Title: Lactotransferrin (LTF), Macaca mulatta

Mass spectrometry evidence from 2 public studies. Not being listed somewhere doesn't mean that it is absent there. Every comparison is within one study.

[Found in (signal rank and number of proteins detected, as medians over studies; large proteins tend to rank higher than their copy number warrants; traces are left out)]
- lung [no. 120 of 6200 (1 study)]
- spleen [no. 220 of 6400 (1 study)]
- femoral vein [no. 330 of 3300 (1 study)]
- stomach [no. 520 of 6600 (1 study)]
- thymus [no. 980 of 6800 (1 study)]
- liver [no. 1200 of 4900 (1 study)]
- aortic arch [no. 1700 of 4800 (1 study)]
- thyroid gland [no. 1800 of 5000 (1 study)]
- carotid artery [no. 1800 of 4500 (1 study)]
- kidney [no. 2300 of 5900 (1 study)]
- femoral artery [no. 1800 of 3500 (1 study)]
- ovary [no. 2100 of 4400 (1 study)]
- facial skin [no. 1900 of 3400 (1 study)]
- adrenal gland [no. 2800 of 7100 (1 study)]
- fallopian tube [no. 2700 of 6400 (1 study)]
- pancreas [no. 3100 of 5300 (1 study)]
- ileocecum [no. 3100 of 5300 (1 study)]
- duodenum [no. 3400 of 5900 (1 study)]
- cecum [no. 3900 of 6500 (1 study)]
- skin of back [no. 3600 of 5300 (1 study)]
- pituitary gland [no. 4700 of 7200 (1 study)]

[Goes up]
- albumin-depleted amniotic fluid from pregnant rhesus macaques | gestation day 110 vs day 85 | 1.8× (n=7)
- albumin-depleted amniotic fluid from pregnant rhesus macaques | gestation day 135 vs day 85 | 3.7× (n=7)
- albumin-depleted amniotic fluid from pregnant rhesus macaques | gestation day 135 vs day 110 | 2.1× (n=7)